sirt2 – NAD-dependent protein deacetylase sirtuin-2, Danio rerio [Q7ZVK3]

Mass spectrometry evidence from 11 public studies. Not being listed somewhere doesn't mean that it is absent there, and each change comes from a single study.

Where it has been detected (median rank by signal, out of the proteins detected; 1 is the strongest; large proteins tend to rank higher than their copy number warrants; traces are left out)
retina | rank 360 of 1300 (1 study)
sperm | rank 830 of 4700 (1 study)
brain | rank 340 of 800 (1 study)
liver | rank 1400 of 5200 (1 study)
eye | rank 1300 of 2700 (1 study)
larva | rank 2000 of 6000 (1 study)
atrium | rank 1900 of 5300 (1 study)
PAC2 cells | rank 2100 of 6400 (1 study)
ventricle | rank 1900 of 5000 (1 study)
gastrointestinal tract | rank 1200 of 1700 (1 study)
embryo | rank 2500 of 7700 (1 study)
larval trunk | rank 2800 of 5700 (1 study)

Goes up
zebrafish PAC2 embryonic cell line cultured cells | day 28 (late stationary phase) vs day 4 (early exponential phase) | 2.5x (n=3)
zebrafish PAC2 embryonic cell line cultured cells | day 18 (early stationary phase) vs day 7 (mid-exponential phase) | 2.8x (n=3)